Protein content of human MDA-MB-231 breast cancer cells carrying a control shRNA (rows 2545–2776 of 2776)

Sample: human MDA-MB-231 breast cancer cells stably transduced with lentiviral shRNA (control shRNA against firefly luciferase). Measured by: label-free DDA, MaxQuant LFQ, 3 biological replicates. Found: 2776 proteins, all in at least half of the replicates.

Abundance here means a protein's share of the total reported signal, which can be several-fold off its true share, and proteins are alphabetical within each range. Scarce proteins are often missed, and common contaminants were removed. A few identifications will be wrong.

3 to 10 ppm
gene	protein_name
AACS	Acetoacetyl-CoA synthetase
ACSF2	Medium-chain acyl-CoA ligase ACSF2, mitochondrial
ACY1	Aminoacylase-1
ADO	2-aminoethanethiol dioxygenase
AFAP1	Actin filament-associated protein 1
AGPAT1	1-acyl-sn-glycerol-3-phosphate acyltransferase alpha
AGRN	Agrin
AJUBA	LIM domain-containing protein ajuba
ALKBH5	RNA demethylase ALKBH5
ANAPC5	Anaphase-promoting complex subunit 5
AP3S1	AP-3 complex subunit sigma-1
ARFIP2	Arfaptin-2
ARHGAP18	Rho GTPase-activating protein 18
ARMC6	Armadillo repeat-containing protein 6
ATP6V0A2	V-type proton ATPase 116 kDa subunit a 2
ATRX	Transcriptional regulator ATRX
AURKB	Aurora kinase B
BAG5	BAG family molecular chaperone regulator 5
BCAR1	Breast cancer anti-estrogen resistance protein 1
BCL2L13	Bcl-2-like protein 13
BDH1	D-beta-hydroxybutyrate dehydrogenase, mitochondrial
BID	BH3-interacting domain death agonist
BIRC5	Baculoviral IAP repeat-containing protein 5
BOD1L1	Biorientation of chromosomes in cell division protein 1-like 1
BRAT1	Integrator complex assembly factor BRAT1
C11orf54	Ester hydrolase C11orf54
C12orf57	Protein C10
C2CD2L	Phospholipid transfer protein C2CD2L
C8orf82	UPF0598 protein C8orf82
CAMK1/CAMK1D	Calcium/calmodulin-dependent protein kinase type 1
CARHSP1	Calcium-regulated heat-stable protein 1
CASP8	Caspase-8
CDC20	Cell division cycle protein 20 homolog
CDC27	Cell division cycle protein 27 homolog
CDK6	Cyclin-dependent kinase 6
CENPB	Major centromere autoantigen B
CENPF	Centromere protein F
CHMP5	Charged multivesicular body protein 5
CKAP2	Cytoskeleton-associated protein 2
CNOT11	CCR4-NOT transcription complex subunit 11
COG4	Conserved oligomeric Golgi complex subunit 4
COX7A2L	Cytochrome c oxidase subunit 7A2-like, mitochondrial
CPSF4	Cleavage and polyadenylation specificity factor subunit 4
CUL5	Cullin-5
CWC15	Spliceosome-associated protein CWC15 homolog
CWC27	Spliceosome-associated protein CWC27 homolog
DBT	Lipoamide acyltransferase component of branched-chain alpha-keto acid dehydrogenase complex, mitochondrial
DCP1A	mRNA-decapping enzyme 1A
DCTN5	Dynactin subunit 5
DDI2	Protein DDI1 homolog 2
DDX20	Probable ATP-dependent RNA helicase DDX20
DDX51	ATP-dependent RNA helicase DDX51
DDX55	ATP-dependent RNA helicase DDX55
DHPS	Deoxyhypusine synthase
DHRS7	Dehydrogenase/reductase SDR family member 7
DHX36	ATP-dependent DNA/RNA helicase DHX36
DHX8	ATP-dependent RNA helicase DHX8
DNAJC13	DnaJ homolog subfamily C member 13
DNAJC3	DnaJ homolog subfamily C member 3
DNMBP	Dynamin-binding protein
DTD1	D-aminoacyl-tRNA deacylase 1
EDC3	Enhancer of mRNA-decapping protein 3
EHMT2	Histone-lysine N-methyltransferase EHMT2
EIF4G3	Eukaryotic translation initiation factor 4 gamma 3
ERAL1	GTPase Era, mitochondrial
ERCC2	General transcription and DNA repair factor IIH helicase subunit XPD
ERCC3	General transcription and DNA repair factor IIH helicase/translocase subunit XPB
ERGIC3	Endoplasmic reticulum-Golgi intermediate compartment protein 3
EVI2B	Protein EVI2B
FAH	Fumarylacetoacetase
FHL3	Four and a half LIM domains protein 3
FNDC3A	Fibronectin type-III domain-containing protein 3A
FOXRED1	FAD-dependent oxidoreductase domain-containing protein 1
GALNT1	Polypeptide N-acetylgalactosaminyltransferase 1
GFM2	Ribosome-releasing factor 2, mitochondrial
GHDC	GH3 domain-containing protein
GINS2	DNA replication complex GINS protein PSF2
GNL1	Guanine nucleotide-binding protein-like 1
GNPNAT1	Glucosamine 6-phosphate N-acetyltransferase
GOLGA5	Golgin subfamily A member 5
GPATCH8	G patch domain-containing protein 8
GSTT2B/GSTT2	Glutathione S-transferase theta-2B
GTF2H1	General transcription factor IIH subunit 1
GTPBP10	GTP-binding protein 10
GXYLT1	Glucoside xylosyltransferase 1
HACL1	2-hydroxyacyl-CoA lyase 1
HAGH	Hydroxyacylglutathione hydrolase, mitochondrial
IAH1	Isoamyl acetate-hydrolyzing esterase 1 homolog
IFIT1	Antiviral innate immune response effector IFIT1
IFIT2	Interferon-induced protein with tetratricopeptide repeats 2
IFRD1	Interferon-related developmental regulator 1
INIP	SOSS complex subunit C
JMJD6	Bifunctional arginine demethylase and lysyl-hydroxylase JMJD6
KANK2	KN motif and ankyrin repeat domain-containing protein 2
KAT6B	Histone acetyltransferase KAT6B
KCTD14	BTB/POZ domain-containing protein KCTD14
KIN	DNA/RNA-binding protein KIN17
LPCAT2	Lysophosphatidylcholine acyltransferase 2
LRRC40	Leucine-rich repeat-containing protein 40
LSM1	U6 snRNA-associated Sm-like protein LSm1
LSM2	U6 snRNA-associated Sm-like protein LSm2
LSM7	U6 snRNA-associated Sm-like protein LSm7
MAEA	E3 ubiquitin-protein transferase MAEA
MBD1	Methyl-CpG-binding domain protein 1
MED15	Mediator of RNA polymerase II transcription subunit 15
MED8	Mediator of RNA polymerase II transcription subunit 8
MEN1	Menin
MICOS13	MICOS complex subunit MIC13
MRPS18A	Large ribosomal subunit protein mL66
MRPS26	Small ribosomal subunit protein mS26
MRPS33	Small ribosomal subunit protein mS33
MRRF	Ribosome-recycling factor, mitochondrial
MYO5A	Unconventional myosin-Va
MZT2A/MZT2B	Mitotic-spindle organizing protein 2A
NAF1	H/ACA ribonucleoprotein complex non-core subunit NAF1
NBAS	NBAS subunit of NRZ tethering complex
NCAPG2	Condensin-2 complex subunit G2
NCOR2	Nuclear receptor corepressor 2
NEDD4L	E3 ubiquitin-protein ligase NEDD4-like
NOTCH2	Neurogenic locus notch homolog protein 2
NUDCD3	NudC domain-containing protein 3
NUF2	Kinetochore protein Nuf2
OPTN	Optineurin
ORC3	Origin recognition complex subunit 3
ORC5	Origin recognition complex subunit 5
OSBPL10	Oxysterol-binding protein-related protein 10
OVCA2	Esterase OVCA2
PALS1	Protein PALS1
PDP1	[Pyruvate dehydrogenase [acetyl-transferring]]-phosphatase 1, mitochondrial
PELO	Protein pelota homolog
PHF23	PHD finger protein 23
PNKP	Bifunctional polynucleotide phosphatase/kinase
POLR1B	DNA-directed RNA polymerase I subunit RPA2
POLR2H	DNA-directed RNA polymerases I, II, and III subunit RPABC3
PPHLN1	Periphilin-1
PRKAA1/PRKAA2	5'-AMP-activated protein kinase catalytic subunit alpha-1
PRKRA	Interferon-inducible double-stranded RNA-dependent protein kinase activator A
PRORP	Mitochondrial ribonuclease P catalytic subunit
PROSER2	Proline and serine-rich protein 2
PSMG2	Proteasome assembly chaperone 2
PUS1	Pseudouridylate synthase 1 homolog
QSOX2	Sulfhydryl oxidase 2
RBM12B	RNA-binding protein 12B
RBM26	RNA-binding protein 26
RBM7	RNA-binding protein 7
RDH13	Retinol dehydrogenase 13
RIOX2	Ribosomal oxygenase 2
RP2	Protein XRP2
RPP30	Ribonuclease P protein subunit p30
RPS19BP1	Active regulator of SIRT1
RPS6KA4/RPS6KA5	Ribosomal protein S6 kinase alpha-4
RRM1	Ribonucleoside-diphosphate reductase large subunit
RTF1	RNA polymerase-associated protein RTF1 homolog
S100A2	S100 calcium binding protein A2
SCAF1	Splicing factor, arginine/serine-rich 19
SCAF11	Protein SCAF11
SCYL2	SCY1-like protein 2
SDHAF2	Succinate dehydrogenase assembly factor 2, mitochondrial
SEC16A	Protein transport protein Sec16A
SETD3	Actin-histidine N-methyltransferase
SHC1/SHC2	SHC-transforming protein 1
SLAIN2	SLAIN motif-containing protein 2
SLC25A12	Electrogenic aspartate/glutamate antiporter SLC25A12, mitochondrial
SLC27A1	Long-chain fatty acid transport protein 1
SMAD2	Mothers against decapentaplegic homolog 2
SMN1	Survival motor neuron protein
SMURF2	E3 ubiquitin-protein ligase SMURF2
SPC24	Kinetochore protein Spc24
SPG21	Maspardin
SRXN1	Sulfiredoxin-1
SSU72	RNA polymerase II subunit A C-terminal domain phosphatase SSU72
STK39	STE20/SPS1-related proline-alanine-rich protein kinase
STX18	Syntaxin-18
STX6	Syntaxin-6
SUGP2	SURP and G-patch domain-containing protein 2
SYF2	Pre-mRNA-splicing factor SYF2
TACC2	Transforming acidic coiled-coil-containing protein 2
TAMM41	Phosphatidate cytidylyltransferase, mitochondrial
TBC1D4	TBC1 domain family member 4
TBCC	Tubulin-specific chaperone C
TERF2	Telomeric repeat-binding factor 2
THUMPD1	THUMP domain-containing protein 1
TIMELESS	Protein timeless homolog
TMUB1	Transmembrane and ubiquitin-like domain-containing protein 1
TMX2	Thioredoxin-related transmembrane protein 2
TOM1L2	TOM1-like protein 2
TOR1A	Torsin-1A
TOX4	TOX high mobility group box family member 4
TPBG	Trophoblast glycoprotein
TRIAP1	TP53-regulated inhibitor of apoptosis 1
TRIM32	E3 ubiquitin-protein ligase TRIM32
TUBGCP2	Gamma-tubulin complex component 2
VPS37B	Vacuolar protein sorting-associated protein 37B
VRK2	Serine/threonine-protein kinase VRK2
VTI1A	Vesicle transport through interaction with t-SNAREs homolog 1A
WDR11	WD repeat-containing protein 11
WNK1	Serine/threonine-protein kinase WNK1
YRDC	Threonylcarbamoyl-AMP synthase
YY1	Transcriptional repressor protein YY1
ZC3H13	Zinc finger CCCH domain-containing protein 13
ZFAND1	AN1-type zinc finger protein 1
ZNF593	Zinc finger protein 593
ZNF787	Zinc finger protein 787
ZNHIT6	Box C/D snoRNA protein 1

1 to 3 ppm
symbol	protein
ABCB10	ATP-binding cassette sub-family B member 10, mitochondrial
ANAPC1	Anaphase-promoting complex subunit 1
CHTF18	Chromosome transmission fidelity protein 18 homolog
CLIC3	Chloride intracellular channel protein 3
COMMD9	COMM domain-containing protein 9
DRG2	Developmentally-regulated GTP-binding protein 2
ECSIT	Evolutionarily conserved signaling intermediate in Toll pathway, mitochondrial
EP400	E1A-binding protein p400
EXOC8	Exocyst complex component 8
FBP1	Fructose-1,6-bisphosphatase 1
GNA11	Guanine nucleotide-binding protein subunit alpha-11
INTS4	Integrator complex subunit 4
MED1	Mediator of RNA polymerase II transcription subunit 1
MED4	Mediator of RNA polymerase II transcription subunit 4
MRGBP	MRG/MORF4L-binding protein
MTPAP	Poly(A) RNA polymerase, mitochondrial
NBN	Nibrin
PATL1	Protein PAT1 homolog 1
RBM19	Probable RNA-binding protein 19
SIPA1	Signal-induced proliferation-associated protein 1
TNFRSF21	Tumor necrosis factor receptor superfamily member 21
TNIP1	TNFAIP3-interacting protein 1
TOM1	Target of Myb1 membrane trafficking protein
ZC3H11B/ZC3H11A	Zinc finger CCCH domain-containing protein 11B
ZNF598	E3 ubiquitin-protein ligase ZNF598
ZYG11B	Protein zyg-11 homolog B

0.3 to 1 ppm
gene_name	protein
PYCARD	Apoptosis-associated speck-like protein containing a CARD
TSPYL5	Testis-specific Y-encoded-like protein 5